== tmed2, Transmembrane emp24 domain trafficking protein 2, Danio rerio [Q7ZW75] ==

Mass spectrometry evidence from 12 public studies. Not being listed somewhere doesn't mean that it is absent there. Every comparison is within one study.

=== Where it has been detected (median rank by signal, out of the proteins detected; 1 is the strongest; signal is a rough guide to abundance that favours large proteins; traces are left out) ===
* liver | no. 690 of 5200 (1 study)
* endothelial cells | no. 480 of 2000 (1 study)
* gastrointestinal tract | no. 700 of 1700 (1 study)
* testis | no. 730 of 1100 (1 study)
* embryo | no. 1700 of 5700 (2 studies, 1600 to 1800)
* PAC2 cells | no. 1900 of 6400 (1 study)
* larval trunk | no. 1800 of 5700 (1 study)
* larva | no. 920 of 1300 (1 study)
* atrium | no. 1900 of 5300 (1 study)
* eye | no. 1500 of 2700 (1 study)
* sperm | no. 2200 of 4700 (1 study)
* ventricle | no. 2400 of 5000 (1 study)